Arabidopsis thaliana EX2 Protein EXECUTER 2, chloroplastic [Q94AT5]

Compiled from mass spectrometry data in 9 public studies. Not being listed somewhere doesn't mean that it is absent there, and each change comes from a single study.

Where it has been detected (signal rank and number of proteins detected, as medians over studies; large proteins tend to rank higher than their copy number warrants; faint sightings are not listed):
- whole plant: rank 2500 of 8400 (2 studies, 1600 to 3400)
- seedling: rank 3300 of 6000 (4 studies, 1600 to 4200)

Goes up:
- gun1-101 clpc1 double mutant (20 days) vs wild type (11 days) — seedlings of Arabidopsis thaliana Col-0 — quantified only in gun1 clpc1 double (n=3)
- 24 h white light vs 0 h (etiolated) — whole seedlings of Arabidopsis thaliana Col-0 grown 3 days in the dark — 2.5-fold (n=3)
- 72 h white light vs 0 h (etiolated) — whole seedlings of Arabidopsis thaliana Col-0 grown 3 days in the dark — 2.2-fold (n=3)

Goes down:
- cycloheximide (24 h) vs no cycloheximide (24 h), wild type — 15-day-old Arabidopsis thaliana Col-0 seedlings grown on MS agar with 1% sucrose — quantified only in WT 24 h (n=5)
- nitrogen starvation vs control with nitrogen — Arabidopsis thaliana Col-0 plants — 6.7-fold (n=4)
- nitrogen starvation vs control with nitrogen, in atg7 knockout — Arabidopsis thaliana plants — 8.7-fold (n=4)
- nitrogen starvation vs control with nitrogen, in atg8 nine-gene mutant — Arabidopsis thaliana plants — 4.9-fold (n=4)